== Mus musculus Gucy1b1 – Guanylate cyclase soluble subunit beta-1 ==

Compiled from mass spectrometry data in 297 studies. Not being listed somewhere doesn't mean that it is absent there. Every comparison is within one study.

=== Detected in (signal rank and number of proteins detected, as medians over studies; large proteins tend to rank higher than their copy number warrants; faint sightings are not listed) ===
mesangial cells [rank 290 of 3500 (1 study)]
glomeruli [rank 540 of 9700 (1 study)]
lung [rank 630 of 5700 (19 studies, middle half 430 to 1100)]
thoracic aorta [rank 760 of 7900 (1 study)]
aortic root [rank 440 of 2400 (1 study)]
kidney glomerulus [rank 880 of 8800 (1 study)]
thalamus [rank 910 of 8800 (1 study)]
NSC-34 cells [rank 960 of 6300 (1 study)]
neural retina [rank 1100 of 6200 (2 studies, 860 to 1200)]
frontal cortex [rank 980 of 5400 (2 studies, 430 to 1500)]
striatum [rank 1000 of 5400 (8 studies, middle half 950 to 1300)]
cortex [rank 940 of 4200 (3 studies, 820 to 2300)]
small mesenteric artery [rank 500 of 1100 (1 study)]
corpus callosum [rank 1100 of 5100 (2 studies, 790 to 1400)]
prefrontal cortex [rank 1200 of 5600 (4 studies, 1200 to 1300)]
primary neurons [rank 1500 of 9200 (1 study)]
middle cerebral artery [rank 530 of 1100 (1 study)]
midbrain [rank 1200 of 5100 (1 study)]
ventral tegmental area [rank 930 of 3200 (1 study)]
mixed forebrain culture [rank 950 of 3300 (1 study)]
forebrain [rank 1400 of 7600 (1 study)]
aorta [rank 1100 of 4000 (4 studies, 870 to 1400)]
tendon [rank 830 of 2300 (1 study)]
retina [rank 1200 of 4400 (13 studies, middle half 810 to 1500)]
cerebral cortex [rank 1300 of 4800 (14 studies, middle half 900 to 1500)]
brain [rank 1300 of 5100 (43 studies, middle half 920 to 1500)]
olfactory bulb [rank 1300 of 4800 (2 studies, 940 to 1700)]
cortical neurons (Mus musculus with West Nile virus) [rank 1300 of 4800 (1 study)]
diaphragm [rank 1500 of 6100 (1 study)]
blood myeloid cells [rank 1500 of 6000 (1 study)]
cortical neurons [rank 1400 of 4900 (7 studies, 1200 to 2300)]
heart left ventricle [rank 1500 of 5100 (2 studies, 1300 to 1600)]
hypothalamus [rank 1600 of 6000 (7 studies, 1000 to 2500)]
muscle [rank 1200 of 3500 (1 study)]
cultured hippocampal neurons [rank 1400 of 4400 (1 study)]
hippocampus [rank 1400 of 4500 (37 studies, middle half 1200 to 1900)]
hippocampal graft (Homo sapiens with Mus musculus) [rank 1900 of 7600 (1 study)]
lung tumor [rank 1600 of 5000 (2 studies, 1100 to 2100)]
nucleus accumbens [rank 1000 of 1900 (3 studies, 870 to 1100)]
superior mesenteric artery [rank 1200 of 2400 (1 study)]
caudate putamen [rank 920 of 1500 (1 study)]
spleen [rank 2100 of 7500 (9 studies, middle half 1500 to 3000)]
medial prefrontal cortex [rank 1200 of 2400 (1 study)]
forebrain excitatory neurons [rank 1700 of 4700 (1 study)]
spinal cord [rank 1800 of 5400 (2 studies, 1600 to 2000)]
cardiomyocytes [rank 2000 of 5500 (1 study)]
cortico-hippocampal neurons [rank 1700 of 3800 (1 study)]
brainstem [rank 2000 of 5000 (2 studies, 1900 to 2100)]
circle of Willis [rank 1800 of 4000 (1 study)]
visceral adipose tissue [rank 2800 of 8700 (1 study)]
stomach [rank 2700 of 7700 (3 studies, 2500 to 2800)]
brain endothelial cells [rank 2300 of 5500 (3 studies, 2200 to 2600)]
hippocampal neurons [rank 2600 of 7300 (2 studies, 2200 to 3100)]
subcutaneous adipose tissue [rank 2500 of 6200 (2 studies, 2400 to 2600)]
glomerulus [rank 2000 of 4200 (5 studies, 1500 to 3400)]
hippocampal CA pyramidal cell layer [rank 2000 of 3800 (1 study)]
dentate gyrus granule cell layer [rank 2000 of 3700 (1 study)]
testis [rank 3100 of 8900 (2 studies, 1700 to 4600)]
soleus muscle [rank 2400 of 5000 (3 studies, 1700 to 2500)]
epididymal white adipose tissue [rank 2800 of 6700 (2 studies, 2700 to 2800)]
large intestine [rank 2900 of 7300 (1 study)]
cardiac outflow tract [rank 2700 of 6200 (1 study)]
dentate gyrus [rank 2400 of 4700 (1 study)]
cortical astrocytes [rank 2900 of 6500 (1 study)]
cerebellum [rank 2900 of 6600 (5 studies, 1900 to 3400)]
skeletal muscle [rank 3200 of 7500 (2 studies, 2400 to 4000)]
colon [rank 3200 of 7500 (5 studies, 1000 to 4300)]
quadriceps muscle [rank 2500 of 4700 (2 studies, 1500 to 3600)]
heart [rank 2500 of 4600 (15 studies, middle half 2100 to 2900)]
kidney [rank 2900 of 5800 (19 studies, middle half 2300 to 3100)]
right ventricle [rank 2600 of 4800 (2 studies, 2100 to 3100)]
Neuro-2a cells [rank 3200 of 7200 (2 studies, 3000 to 3400)]
right atrium [rank 2800 of 5500 (2 studies, 1900 to 3800)]
liver [rank 3100 of 5900 (39 studies, middle half 2400 to 3600)]
astrocytes [rank 3300 of 6800 (2 studies, 2600 to 4000)]
brown adipose tissue [rank 2900 of 5300 (6 studies, 2800 to 3300)]
left ventricle [rank 2800 of 4800 (3 studies, 2100 to 3100)]
gonadal adipose tissue [rank 3300 of 6400 (1 study)]
subcutaneous white adipose tissue [rank 3200 of 6100 (3 studies, 3200 to 3400)]
ovary [rank 3500 of 6900 (2 studies, 2700 to 4200)]
sciatic nerve [rank 3700 of 7000 (3 studies, 3600 to 4400)]
small intestine [rank 3600 of 6000 (2 studies, 2800 to 4500)]
spermatogonia [rank 4000 of 7300 (1 study)]
intestine [rank 4200 of 7800 (2 studies, 4100 to 4300)]
adipose tissue [rank 3900 of 6500 (1 study)]
bone marrow [rank 4300 of 7600 (2 studies, 2800 to 5800)]
proximal colon [rank 3800 of 5900 (1 study)]
embryo head [rank 4400 of 7400 (1 study)]
distal colon [rank 4100 of 6000 (1 study)]
dorsal root ganglion [rank 5000 of 8800 (2 studies, 4700 to 5400)]
ileum [rank 4200 of 6100 (1 study)]
gonadal white adipocytes [rank 5200 of 7600 (1 study)]

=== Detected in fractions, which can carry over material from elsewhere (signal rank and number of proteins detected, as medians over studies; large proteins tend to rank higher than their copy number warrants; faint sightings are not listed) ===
cerebral cortex, synaptoneurosomes [rank 660 of 8600 (1 study)]
lung, nuclear extract [rank 780 of 7400 (1 study)]
cortical neuron neurites, neurites [rank 700 of 4500 (1 study)]
striatum, synaptosomes [rank 1000 of 7800 (1 study)]
brain, membranes [rank 730 of 3900 (3 studies, 440 to 1100)]
brain microvessels, microvascular fragments [rank 1200 of 9100 (1 study)]
brain, synaptic vesicles [rank 700 of 3100 (1 study)]
brain, extracellular vesicles [rank 620 of 2100 (1 study)]
cortical neuron soma, soma [rank 1000 of 5800 (1 study)]
cerebral cortex, synaptosomes [rank 1200 of 6400 (2 studies, 820 to 1500)]
lung, extracellular vesicles [rank 780 of 2600 (1 study)]
cerebral cortex, cytosol [rank 1400 of 8200 (1 study)]
brain, synaptoneurosomes [rank 1100 of 4300 (1 study)]
hippocampus, synaptosomes [rank 1400 of 6400 (2 studies, 840 to 2000)]
hippocampus, cytosol [rank 1800 of 7800 (1 study)]

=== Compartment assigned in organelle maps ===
cytoplasm [liver]

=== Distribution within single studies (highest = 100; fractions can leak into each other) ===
mesangial cells 100, glomerular endothelial cells 1
brain 100, liver 33, kidney 32
brain 100, kidney 42, liver 39
lung 100, brain 64, spleen 42, stomach 23, down to gonadal adipose tissue 15
dorsal spinal cord 100, sciatic nerve 39, dorsal root ganglion 28, paw skin 16
frontal cortex 100, tectum 87, striatum 87, olfactory bulb 85, down to cerebellum 47

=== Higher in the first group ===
kidney of adult mice | unilateral ureteral obstruction vs sham operation | quantified only in UUO (n=5)
liver of mice | advanced NASH (fibrotic) vs normal | 1.9-fold (n=8)
cytoplasmic fraction of livers from 3-month-old C57BL/6 mice | hepatocyte-specific Atg7 knockout vs control | 2.6-fold
neocortex lysate of CD-1 mice | E15.5 vs E14 | 3.4-fold (n=3)
neocortex lysate of CD-1 mice | P0 vs E17 | 3.3-fold (n=3)
pancreatic islets of female mice | beta-cell Vps41 knockout vs floxed control | 2.4-fold (n=3)
subcutaneous white adipose tissue of adult male C57BL/6 mice | high-fat diet vs control diet | 1.5-fold (n=6)

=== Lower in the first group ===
aorta arch of adult male Ldlr-/- mice | high-fat diet vs normal chow diet | 2.6-fold (n=5)
whole aorta of Srf-floxed mice treated with tamoxifen | angiotensin II infusion vs no angiotensin II, in control mice | 1.5-fold (n=6)
decellularized extracellular matrix of colon from mice | DSS colitis day 38 vs healthy | 2.1-fold (n=5)
intestinal epithelial cells isolated from the colon of mice | wild-type Citrobacter rodentium infection vs uninfected | 1.9-fold (n=2)
liver of C57BL/6N-background mice | Apc/Smad4 intestinal cancer cachexia vs wild-type littermates, females | 1.4-fold (n=2)
liver of C57BL/6N-background mice | Apc/Smad4 intestinal cancer cachexia vs wild-type littermates, males | 1.4-fold (n=2)
superior mesenteric artery of 14-week-old mice | smooth muscle-specific LRP1 knockout vs wild type | 1.7-fold (n=4)

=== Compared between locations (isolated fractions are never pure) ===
Mus musculus | brain capillary fraction vs whole brain lysate | 2.2-fold lower (n=4)
Mus musculus | cerebellum vs frontal cortex | 2.2-fold lower (n=8)
Mus musculus | dorsal spinal cord vs dorsal root ganglia | 3.6-fold higher (n=6)
Mus musculus | cranial vs spinal motor neurons, both untreated at 0 h | 1.7-fold higher (n=2)
Mus musculus | kidney vs brain | 3.1-fold lower (n=2)
Mus musculus | kidney vs brain | 2.4-fold lower (n=2)
Mus musculus | liver vs brain | 3.1-fold lower (n=2)
Mus musculus | liver vs brain | 2.6-fold lower (n=2)
Mus musculus nuclear extract | lung vs liver, ZT7 | 11-fold higher (n=3)
Mus musculus nuclear extract | lung vs liver, ZT10 | 16-fold higher (n=3)
Mus musculus | mesangial cells vs endothelial cells | 380-fold higher (n=5)